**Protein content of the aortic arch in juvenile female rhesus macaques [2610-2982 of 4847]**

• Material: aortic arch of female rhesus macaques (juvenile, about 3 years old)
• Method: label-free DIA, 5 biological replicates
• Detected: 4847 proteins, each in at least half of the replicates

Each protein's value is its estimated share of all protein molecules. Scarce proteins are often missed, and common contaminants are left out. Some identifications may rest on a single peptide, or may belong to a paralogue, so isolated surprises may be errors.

• SETD7, Histone-lysine N-methyltransferase SETD7 | 8.2 ppm
• D2HGDH, D-2-hydroxyglutarate dehydrogenase, mitochondrial | 8.2 ppm
• SLC25A46, Mitochondrial outer membrane protein SLC25A46 | 8.2 ppm, detected in 4 of 5
• RBM8A, RNA-binding protein 8A | 8.2 ppm
• STX16, Aminopeptidase like 1 | 8.2 ppm
• TRIOBP, TRIO and F-actin binding protein | 8.2 ppm
• CYP20A1, Cytochrome P450 family 20 subfamily A member 1 | 8.2 ppm
• ACSM5, medium-chain acyl-CoA ligase | 8.2 ppm, detected in 3 of 5
• PFDN1, Prefoldin subunit 1 | 8.2 ppm
• TSPAN9, Tetraspanin-9 | 8.2 ppm
• SLC2A4, Solute carrier family 2, facilitated glucose transporter member 4 | 8.2 ppm
• TOR1AIP2, Torsin A interacting protein 2 | 8.2 ppm, detected in 4 of 5
• ERO1A, ERO1-like protein alpha | 8.2 ppm
• CTNNB1, Catenin beta-1 | 8.1 ppm
• A0A1D5QA62 | 8.1 ppm
• APOD, Apolipoprotein D | 8.1 ppm
• USP47, Ubiquitin carboxyl-terminal hydrolase 47 | 8.1 ppm, detected in 4 of 5
• INPP4A, Inositol polyphosphate-4-phosphatase type I A | 8.1 ppm
• SYN2, Synapsin II | 8.1 ppm
• SYNC, Syncoilin, intermediate filament protein | 8.1 ppm
• TRAM1, Translocating chain-associated membrane protein | 8.1 ppm
• HGFAC, Hepatocyte growth factor activator serine protease | 8.1 ppm
• ATP1B3, Sodium/potassium-transporting ATPase subunit beta | 8.1 ppm
• A0A1D5Q602 | 8.1 ppm
• RAP1GDS1, Rap1 GTPase-GDP dissociation stimulator 1 | 8.1 ppm
• CORO1A, Coronin | 8.1 ppm
• FMNL2, Formin like 2 | 8.1 ppm, detected in 4 of 5
• F6TG20 | 8.1 ppm
• SRP72, Signal recognition particle 72 | 8.1 ppm
• F6VB85 | 8.1 ppm
• DHDH, Trans-1,2-dihydrobenzene-1,2-diol dehydrogenase | 8.1 ppm
• MAP2K2, Dual specificity mitogen-activated protein kinase kinase 2 | 8.1 ppm
• A0A1D5Q4R2 | 8 ppm
• ST3GAL6, Type 2 lactosamine alpha-2,3-sialyltransferase | 8 ppm
• ABCD1, ATP binding cassette subfamily D member 1 | 8 ppm
• PTGS1, Prostaglandin G/H synthase 1 | 8 ppm
• ANKS1A, Ankyrin repeat and SAM domain-containing protein 1A | 8 ppm
• TPT1, Translationally-controlled tumor protein | 8 ppm
• DNAJC13, DnaJ heat shock protein family (Hsp40) member C13 | 8 ppm
• EGK_01828, Sushi domain-containing protein | 8 ppm, detected in 4 of 5
• FADD, FAS-associated death domain protein | 8 ppm
• F7AS65 | 8 ppm, detected in 4 of 5
• BTF3L4, Transcription factor BTF3 | 8 ppm, detected in 3 of 5
• CASP3, Caspase-3 | 8 ppm
• NUMB, Protein numb homolog | 8 ppm
• ACSL3, long-chain-fatty-acid--CoA ligase | 8 ppm
• STON1, Stonin-1 | 8 ppm
• EGK_21274, Ig-like domain-containing protein | 8 ppm, detected in 4 of 5
• ABCC8, ATP-binding cassette sub-family C member 8 | 8 ppm
• ARPP19, cAMP-regulated phosphoprotein 19 | 8 ppm
• QNG1, Queuosine 5'-phosphate N-glycosylase/hydrolase | 8 ppm
• F7H5T4 | 8 ppm
• AMPD2, AMP deaminase | 8 ppm
• EPS8, Epidermal growth factor receptor kinase substrate 8 | 7.9 ppm, detected in 4 of 5
• RAP2B, Ras-related protein Rap-2 | 7.9 ppm
• SUPT4H1, Transcription elongation factor SPT4 | 7.9 ppm
• SHISA4, Shisa family member 4 | 7.9 ppm
• A0A1D5RAC9 | 7.9 ppm
• EGK_04259, Cytochrome c oxidase subunit | 7.9 ppm
• Mamu-DRA1, MHC class II antigen | 7.9 ppm
• STAT5A, Signal transducer and activator of transcription | 7.9 ppm
• CPT1B, Carnitine O-palmitoyltransferase 1, muscle isoform | 7.9 ppm
• SART3, Spliceosome associated factor 3, U4/U6 recycling protein | 7.9 ppm
• DBT, Dihydrolipoamide acetyltransferase component of pyruvate dehydrogenase complex | 7.9 ppm
• F6RCZ5 | 7.8 ppm
• SLC9A3R2, Na(+)/H(+) exchange regulatory cofactor NHE-RF2 isoform a | 7.8 ppm
• SLIT2, Slit homolog 2 protein | 7.8 ppm
• PPM1F, Protein phosphatase 1F | 7.8 ppm
• A0A1D5QDL8 | 7.8 ppm
• TSPYL5, Testis-specific Y-encoded-like protein 5 | 7.8 ppm, detected in 4 of 5
• EGK_17809, Hyaluronan and proteoglycan link protein 3 | 7.8 ppm, detected in 4 of 5
• A0A1D5QFE8 | 7.8 ppm
• EGK_02132, Translin-associated protein X | 7.8 ppm
• EGK_16678, Stabilin-1 | 7.8 ppm
• FKBP3, peptidylprolyl isomerase | 7.8 ppm
• KLHL42, Kelch-like protein 42 | 7.8 ppm
• CHMP2A, Charged multivesicular body protein 2A | 7.8 ppm
• ALDH18A1, Delta-1-pyrroline-5-carboxylate synthase | 7.8 ppm
• A0A1D5QQI5 | 7.8 ppm
• PHLDB1, Pleckstrin homology-like domain family B member 1 | 7.8 ppm
• ALOX5AP, Arachidonate 5-lipoxygenase-activating protein | 7.8 ppm
• USP15, Ubiquitin carboxyl-terminal hydrolase | 7.8 ppm
• TRIM47, E3 ubiquitin-protein ligase TRIM47 | 7.7 ppm
• CLASP1, Cytoplasmic linker associated protein 1 | 7.7 ppm
• EGK_03165, Tetratricopeptide repeat protein 38 | 7.7 ppm
• ACACB, acetyl-CoA carboxylase | 7.7 ppm
• SCRN2, Secernin-2 | 7.7 ppm, detected in 3 of 5
• A0A1D5QTB6 | 7.7 ppm
• ABRAXAS2, Abraxas 2, BRISC complex subunit | 7.7 ppm
• A0A1D5QDB7 | 7.7 ppm, detected in 4 of 5
• ELMO2, Engulfment and cell motility 2 | 7.7 ppm
• EGK_16711, Aminopeptidase | 7.7 ppm
• RP2, Protein XRP2 | 7.7 ppm
• EGK_16865, Probable ATP-dependent RNA helicase DDX46 | 7.7 ppm
• A0A1D5R7J8 | 7.7 ppm, detected in 3 of 5
• COMMD3, COMM domain-containing protein 3 | 7.7 ppm
• UCHL5, ubiquitinyl hydrolase 1 | 7.7 ppm
• A0A1D5R6S6 | 7.7 ppm
• F7G8J6 | 7.7 ppm
• FBXO2, F-box protein 2 | 7.7 ppm, detected in 4 of 5
• PTGR2, Prostaglandin reductase 2 | 7.7 ppm
• TXNDC9, Thioredoxin domain-containing protein 9 | 7.7 ppm
• ATP6V1C1, V-type proton ATPase subunit C | 7.7 ppm
• POFUT2, GDP-fucose protein O-fucosyltransferase 2 | 7.7 ppm, detected in 4 of 5
• F6SHU4 | 7.7 ppm
• SEPHS1, Selenide, water dikinase 1 | 7.7 ppm
• ARFIP1, ADP ribosylation factor interacting protein 1 | 7.7 ppm
• GATM, Glycine amidinotransferase | 7.7 ppm, detected in 4 of 5
• RAB31, RAB31, member RAS onco family | 7.6 ppm
• GNG10, Guanine nucleotide-binding protein subunit gamma | 7.6 ppm
• PNPT1, Polyribonucleotide nucleotidyltransferase 1, mitochondrial | 7.6 ppm
• FAHD1, Oxaloacetate tautomerase FAHD1, mitochondrial | 7.6 ppm, detected in 4 of 5
• A0A1D5R4E3 | 7.6 ppm
• ICMT, Protein-S-isoprenylcysteine O-methyltransferase | 7.6 ppm
• UBAP2L, Ubiquitin associated protein 2 like | 7.6 ppm
• CES1, Carboxylic ester hydrolase | 7.6 ppm
• MYO9A, Unconventional myosin-IXa | 7.6 ppm, detected in 4 of 5
• EIF1B, Eukaryotic Translation initiation factor 1B | 7.6 ppm
• EXOC7, Exocyst complex component 7 | 7.6 ppm
• EGK_00378, Serine/arginine-rich splicing factor 10 | 7.6 ppm
• F7HT67 | 7.6 ppm, detected in 3 of 5
• TMX3, Protein disulfide-isomerase TMX3 | 7.6 ppm
• OVGP1, Methylosome protein WDR77 | 7.6 ppm
• RTCA, RNA 3'-terminal phosphate cyclase | 7.6 ppm
• YAP1, Yes1 associated transcriptional regulator | 7.6 ppm
• THEM4, Acyl-coenzyme A thioesterase THEM4 | 7.6 ppm
• SMC3, Structural maintenance of chromosomes protein | 7.6 ppm
• CSK, Tyrosine-protein kinase | 7.6 ppm
• RAB32, Ras-related protein Rab | 7.6 ppm
• RTN1, Reticulon | 7.5 ppm
• LETM1, Mitochondrial proton/calcium exchanger protein | 7.5 ppm
• MPDU1, Mannose-P-dolichol utilization defect 1 protein | 7.5 ppm
• IRF2BP2, Interferon regulatory factor 2 binding protein 2 | 7.5 ppm
• IL17D, Interleukin 17D | 7.5 ppm, detected in 4 of 5
• HTATIP2, Protein arginine N-methyltransferase 3 | 7.5 ppm
• JUP, Junction plakoglobin | 7.5 ppm
• CHURC1, Protein farnesyltransferase subunit beta | 7.5 ppm
• LSM12, LSM12 homolog | 7.5 ppm, detected in 4 of 5
• BZW2, eIF5-mimic protein 1 | 7.5 ppm
• A0A1D5QGY4 | 7.5 ppm
• TNPO3, Transportin-3 | 7.5 ppm
• F7GXK2 | 7.5 ppm
• SLC44A1, Choline transporter-like protein | 7.5 ppm
• F7HRD1 | 7.5 ppm
• SEC23IP, SEC23-interacting protein | 7.4 ppm
• MMP23, Matrix metalloproteinase-23 | 7.4 ppm
• SRRM2, Serine/arginine repetitive matrix 2 | 7.4 ppm
• A0A1D5Q7D1 | 7.4 ppm
• ND3, NADH-ubiquinone oxidoreductase chain 3 | 7.4 ppm, detected in 3 of 5
• MTA2, Metastasis associated 1 family member 2 | 7.4 ppm
• A0A1D5QWD2 | 7.4 ppm
• SDR39U1, Short chain dehydrogenase/reductase family 39U member 1 | 7.4 ppm
• ARIH1, E3 ubiquitin-protein ligase ARIH1 | 7.4 ppm
• HRAS, small monomeric GTPase | 7.4 ppm
• EGK_18415, Maleylacetoacetate isomerase | 7.4 ppm
• FAM98B, Family with sequence similarity 98 member B | 7.4 ppm
• EGK_08879, Platelet endothelial cell adhesion molecule | 7.4 ppm
• PKN1, Serine/threonine-protein kinase N1 | 7.4 ppm
• A0A1D5QUF4 | 7.4 ppm
• EGK_07630, Activating signal cointegrator 1 complex subunit 3 | 7.4 ppm
• A0A1D5QGP4 | 7.4 ppm, detected in 4 of 5
• GRK2, G protein-coupled receptor kinase | 7.4 ppm
• MRPS23, Small ribosomal subunit protein mS23 | 7.4 ppm
• EGK_01587, Serine/threonine-protein kinase MRCK alpha | 7.4 ppm
• A5HBA4, Tryptase | 7.3 ppm
• NECAP2, NECAP endocytosis associated 2 | 7.3 ppm
• PDE5A, Phosphodiesterase | 7.3 ppm
• SMARCA2, SWI/SNF related, matrix associated, actin dependent regulator of chromatin, subfamily a, member 2 | 7.3 ppm
• KLC4, Kinesin light chain | 7.3 ppm
• TP73, Tumor protein p73 | 7.3 ppm
• COL6A6, Collagen type VI alpha 6 chain | 7.3 ppm
• ALOX12, Arachidonate 12-lipoxygenase, 12S type | 7.3 ppm, detected in 3 of 5
• EGK_02484, E3 ubiquitin-protein ligase | 7.3 ppm
• LTBP3, Latent-transforming growth factor beta-binding protein 3 | 7.3 ppm
• MTAP, S-methyl-5'-thioadenosine phosphorylase | 7.3 ppm
• PHYKPL, 5-phosphohydroxy-L-lysine phospho-lyase | 7.3 ppm
• DENND10, DENN domain containing 10 | 7.3 ppm
• Srpx2, Sushi repeat-containing protein SRPX2 | 7.3 ppm
• PLCL1, Phosphoinositide phospholipase C | 7.3 ppm
• F6WI08 | 7.2 ppm
• EGK_21273, Ig-like domain-containing protein | 7.2 ppm, detected in 3 of 5
• A0A1D5QDD6 | 7.2 ppm
• A0A1D5QNT4 | 7.2 ppm
• BCAS2, Pre-mRNA-splicing factor SPF27 | 7.2 ppm
• LRPAP1, LDL receptor related protein associated protein 1 | 7.2 ppm
• PIP4K2C, Phosphatidylinositol 5-phosphate 4-kinase type-2 gamma | 7.2 ppm
• ABHD16A, Phosphatidylserine lipase ABHD16A | 7.2 ppm
• A0A1D5Q8L9 | 7.2 ppm
• COL5A3, Collagen type V alpha 3 chain | 7.2 ppm
• APPL2, DCC-interacting protein 13-beta | 7.2 ppm
• EGK_18504, Serpin domain-containing protein | 7.2 ppm
• F7H5B5 | 7.2 ppm
• A0A1D5Q4S4 | 7.2 ppm
• LOC100427524, Ficolin 2 | 7.2 ppm
• ERI3, ERI1 exoribonuclease 3 | 7.2 ppm
• DCLK1, Doublecortin like kinase 1 | 7.2 ppm
• CXCL12, Stromal cell-derived factor 1 | 7.2 ppm, detected in 4 of 5
• RNF114, E3 ubiquitin-protein ligase RNF114 | 7.2 ppm, detected in 4 of 5
• EXOSC6, Exosome complex component MTR3 | 7.2 ppm
• FAF1, Fas associated factor 1 | 7.2 ppm
• LYRM4, LYR motif-containing protein 4 isoform 1 | 7.1 ppm, detected in 4 of 5
• PSMB7, Proteasome subunit beta | 7.1 ppm, detected in 3 of 5
• A0A1D5QLH9 | 7.1 ppm
• SF3B6, Splicing factor 3B subunit 6 | 7.1 ppm
• A0A1D5QB24 | 7.1 ppm
• RAE1, Rae1 protein homolog | 7.1 ppm
• PTCD3, Small ribosomal subunit protein mS39 | 7.1 ppm
• PROC, Vitamin K-dependent protein C | 7.1 ppm
• LSP1, Lymphocyte specific protein 1 | 7.1 ppm
• TPBG, Trophoblast glycoprotein | 7.1 ppm
• WASH1, WAS protein family homolog 1 | 7.1 ppm
• FAM114A2, Protein FAM114A2 | 7.1 ppm
• MECR, Enoyl-[acyl-carrier-protein] reductase, mitochondrial | 7.1 ppm
• A0A1D5Q9J4 | 7.1 ppm
• MZT2B, Mitotic spindle organizing protein 2B | 7.1 ppm
• EIF2B3, Translation initiation factor eIF2B subunit gamma | 7.1 ppm
• EIF3M, Eukaryotic translation initiation factor 3 subunit M | 7.1 ppm
• A0A1D5RKZ4 | 7 ppm
• CRTAP, Cartilage-associated protein | 7 ppm, detected in 4 of 5
• F7BTC4 | 7 ppm
• MSI2, Musashi RNA binding protein 2 | 7 ppm
• F7BA50 | 7 ppm
• OGT, UDP-N-acetylglucosamine--peptide N-acetylglucosaminyltransferase 110 kDa subunit | 7 ppm
• A0A1D5QHE4 | 7 ppm
• HINT3, Adenosine 5'-monophosphoramidase HINT3 | 7 ppm
• SCPEP1, Carboxypeptidase | 7 ppm
• OBSL1, Obscurin-like protein 1 | 7 ppm
• COL5A1, Collagen type V alpha 1 chain | 7 ppm
• ITPA, Inosine triphosphate pyrophosphatase | 7 ppm
• ABCF1, ATP binding cassette subfamily F member 1 | 7 ppm
• INA, Vimentin | 7 ppm
• F7EVM9 | 7 ppm
• STUB1, E3 ubiquitin-protein ligase CHIP | 7 ppm
• F6RF11 | 7 ppm
• NCS1, Neuronal calcium sensor 1 | 7 ppm, detected in 4 of 5
• NCSTN, Nicastrin | 7 ppm
• SCRN3, Secernin 3 | 7 ppm, detected in 4 of 5
• TCIRG1, V-type proton ATPase subunit a | 7 ppm, detected in 4 of 5
• CSTF2, Cleavage stimulation factor subunit 2 | 7 ppm
• NUCB2, Nucleobindin-2 | 7 ppm
• LYPLA2, palmitoyl-protein hydrolase | 7 ppm, detected in 4 of 5
• ANK2, Ankyrin 2 | 6.9 ppm
• EMC1, ER membrane protein complex subunit 1 | 6.9 ppm
• A0A1D5R1C2 | 6.9 ppm, detected in 3 of 5
• F7C564 | 6.9 ppm, detected in 4 of 5
• DDR2, Discoidin domain-containing receptor 2 | 6.9 ppm
• MARVELD1, MARVEL domain containing 1 | 6.9 ppm, detected in 4 of 5
• EIF3H, Eukaryotic translation initiation factor 3 subunit H | 6.9 ppm
• F7E996 | 6.9 ppm, detected in 4 of 5
• A0A1D5QUU4 | 6.9 ppm
• NDUFB3, NADH dehydrogenase [ubiquinone] 1 beta subcomplex subunit 3 | 6.9 ppm, detected in 4 of 5
• EGK_04022, Selenocysteine-specific elongation factor | 6.9 ppm
• GRPEL1, GrpE protein homolog | 6.9 ppm
• LOC114677048, trypsin | 6.9 ppm, detected in 4 of 5
• MAP2K3, mitogen-activated protein kinase kinase | 6.9 ppm
• AFAP1L2, Actin filament-associated protein 1-like 2 | 6.9 ppm
• F6U213 | 6.9 ppm
• PRXL2A, Peroxiredoxin-like 2A | 6.9 ppm
• CHD4, Chromodomain-helicase-DNA-binding protein 4 | 6.9 ppm
• KIAA1671, KIAA1671 | 6.9 ppm
• PRPF40A, Pre-mRNA-processing factor 40 homolog A | 6.9 ppm
• B6CJX9 | 6.9 ppm
• EIF2D, Eukaryotic translation initiation factor 2D | 6.8 ppm
• ZFYVE21, Zinc finger FYVE-type containing 21 | 6.8 ppm
• A0A1D5R698 | 6.8 ppm
• NUP93, Nuclear pore complex protein Nup93 | 6.8 ppm
• FGF2, Fibroblast growth factor | 6.8 ppm
• NEO1, Neogenin | 6.8 ppm
• A0A1D5R9B5 | 6.8 ppm
• EIF2S2, Eukaryotic translation initiation factor 2 subunit 2 | 6.8 ppm
• SH3KBP1, SH3 domain-containing kinase-binding protein 1 | 6.8 ppm
• THOP1, Thimet oligopeptidase | 6.8 ppm
• EGK_17680, Secretory carrier-associated membrane protein | 6.8 ppm
• BABAM2, BRISC and BRCA1-A complex member 2 | 6.8 ppm, detected in 4 of 5
• EGK_00637, Phosphopantothenate--cysteine ligase | 6.8 ppm
• LMO7, LIM domain 7 | 6.8 ppm
• DTYMK, Thymidylate kinase | 6.8 ppm
• A0A1D5Q477 | 6.8 ppm, detected in 4 of 5
• PALM, Paralemmin-1 | 6.8 ppm
• A0A1D5Q950 | 6.8 ppm
• A0N065, Coagulation factor X | 6.8 ppm, detected in 4 of 5
• F7H529 | 6.8 ppm
• EGK_00225, Serine/threonine-protein kinase mTOR | 6.8 ppm
• A0A1D5QJW4 | 6.8 ppm, detected in 4 of 5
• A0A1D5QF89 | 6.8 ppm, detected in 4 of 5
• MYCBP, MYC binding protein | 6.8 ppm
• BCAP29, tRNA-dihydrouridine(20a/20b) synthase [NAD(P)+]-like | 6.8 ppm
• WASHC4, WASH complex subunit 4 | 6.7 ppm
• RETSAT, All-trans-retinol 13,14-reductase | 6.7 ppm, detected in 4 of 5
• NDUFS5, NADH dehydrogenase [ubiquinone] iron-sulfur protein 5 | 6.7 ppm, detected in 3 of 5
• A0A1D5QM68 | 6.7 ppm
• POPDC2, Popeye domain containing 2 | 6.7 ppm
• LOC695047, Regulator of solute carriers 1 | 6.7 ppm
• SGTA, Small glutamine-rich tetratricopeptide repeat-containing protein alpha | 6.7 ppm, detected in 4 of 5
• NIF3L1, NIF3-like protein 1 | 6.7 ppm
• IPO4, Importin 4 | 6.7 ppm
• A0A1D5QKM8 | 6.7 ppm
• A0A1D5R823 | 6.7 ppm, detected in 4 of 5
• ABAT, 4-aminobutyrate aminotransferase | 6.7 ppm
• ITPRIP, Inositol 1,4,5-trisphosphate receptor-interacting protein | 6.7 ppm
• EGK_03782, Sulfite oxidase, mitochondrial | 6.7 ppm
• MXRA8, Matrix remodeling-associated protein 8 | 6.7 ppm
• SLAIN2, SLAIN motif family member 2 | 6.7 ppm
• DENND2B, DENN domain containing 2B | 6.7 ppm
• CLINT1, Clathrin interactor 1 | 6.7 ppm
• A0A0H4LDV5, Immunglobulin light chain variable region | 6.7 ppm, detected in 4 of 5
• DECR2, Nucleoside diphosphate kinase, mitochondrial | 6.7 ppm
• TWSG1, Twisted gastrulation BMP signaling modulator 1 | 6.7 ppm
• FTO, Alpha-ketoglutarate-dependent dioxygenase FTO | 6.7 ppm
• A0A1D5QVE7 | 6.7 ppm, detected in 4 of 5
• TRIP4, Activating signal cointegrator 1 | 6.7 ppm, detected in 4 of 5
• EGK_09507, AFG3-like protein 2 | 6.7 ppm
• COMMD10, COMM domain containing 10 | 6.7 ppm, detected in 4 of 5
• LANCL2, LanC-like protein 2 | 6.7 ppm
• EMB, Embigin | 6.7 ppm, detected in 4 of 5
• CASK, Peripheral plasma membrane protein CASK | 6.7 ppm
• TEP1, Telomerase protein component 1 | 6.7 ppm
• AKAP1, A-kinase anchor protein 1, mitochondrial | 6.7 ppm, detected in 4 of 5
• TM7SF2, Delta(14)-sterol reductase TM7SF2 | 6.7 ppm
• FCGR2B, Low affinity immunoglobulin gamma Fc region receptor III-A | 6.7 ppm, detected in 4 of 5
• AP3S1, AP-3 complex subunit sigma-1 | 6.6 ppm
• A0A1D5QNU0 | 6.6 ppm
• EGK_15767, Starch-binding domain-containing protein 1 | 6.6 ppm
• IFI16, Interferon gamma inducible protein 16 | 6.6 ppm
• LLGL1, LLGL scribble cell polarity complex component 1 | 6.6 ppm
• EIF4EBP3, Eukaryotic translation initiation factor 4E binding protein 3 | 6.6 ppm, detected in 4 of 5
• EGK_06982, NLR family member X1 | 6.6 ppm
• MICALL2, MICAL like 2 | 6.6 ppm
• APLP2, Amyloid beta precursor like protein 2 | 6.6 ppm
• SOWAHC, Sosondowah ankyrin repeat domain family member C | 6.6 ppm
• PLEKHF1, Pleckstrin homology domain-containing family F member 1 | 6.6 ppm
• PRUNE2, Protein prune homolog 2 | 6.6 ppm
• H1-1, H1.1 linker histone, cluster member | 6.6 ppm
• NRP1, Neuropilin | 6.6 ppm
• A0A1D5QJY8 | 6.6 ppm
• PRUNE1, Exopolyphosphatase PRUNE1 | 6.6 ppm
• RABGEF1, Rab5 GDP/GTP exchange factor | 6.6 ppm
• A0A1D5RDF7 | 6.6 ppm
• NCK1, Cytoplasmic protein | 6.6 ppm, detected in 4 of 5
• PPM1H, Protein phosphatase, Mg2+/Mn2+ dependent 1H | 6.6 ppm
• COX16, Cytochrome c oxidase assembly protein COX16 homolog, mitochondrial | 6.6 ppm
• EPN2, Epsin 2 | 6.6 ppm
• PPL, Periplakin | 6.6 ppm
• PPP5C, Serine/threonine-protein phosphatase | 6.6 ppm
• PCMTD1, Protein-L-isoaspartate O-methyltransferase domain-containing protein 1 | 6.5 ppm
• A0A1D5QG32 | 6.5 ppm
• EFR3A, Protein EFR3 homolog A | 6.5 ppm
• A0A1D5RE25 | 6.5 ppm
• RPRD1B, Regulation of nuclear pre-mRNA domain-containing protein | 6.5 ppm
• F7ERK5 | 6.5 ppm, detected in 4 of 5
• EXPH5, Exophilin 5 | 6.5 ppm
• EGK_14184, Zinc finger CCCH-type antiviral protein 1 | 6.5 ppm
• F7HGX9 | 6.5 ppm
• CPSF6, Cleavage and polyadenylation specificity factor subunit 6 | 6.5 ppm
• CPVL, Carboxypeptidase | 6.5 ppm
• SNRPA1, Small nuclear ribonucleoprotein polypeptide A' | 6.5 ppm
• A0A1D5RJI9 | 6.5 ppm
• GUCY1A1, Guanylate cyclase soluble subunit alpha-1 | 6.5 ppm
• SKIC8, Superkiller complex protein 8 | 6.5 ppm
• ATXN2L, Ataxin 2 like | 6.5 ppm, detected in 3 of 5
• EGK_15403, Golgi-associated PDZ and coiled-coil motif-containing protein | 6.5 ppm
• EFHD2, EF-hand domain family member D2 | 6.5 ppm
• AGRN, Agrin | 6.5 ppm
• PLBD1, Phospholipase B-like | 6.5 ppm
• EFL1, Elongation factor like GTPase 1 | 6.5 ppm
• A0A1D5QRP8 | 6.5 ppm
• ATRN, Attractin | 6.5 ppm
• MTCH1, Mitochondrial carrier homolog 1 | 6.4 ppm
• A0A1D5R3Z1 | 6.4 ppm
• F6Y5F5 | 6.4 ppm
• ACAN, Aggrecan core protein | 6.4 ppm
• A0A1D5R4B0 | 6.4 ppm
• RALB, small monomeric GTPase | 6.4 ppm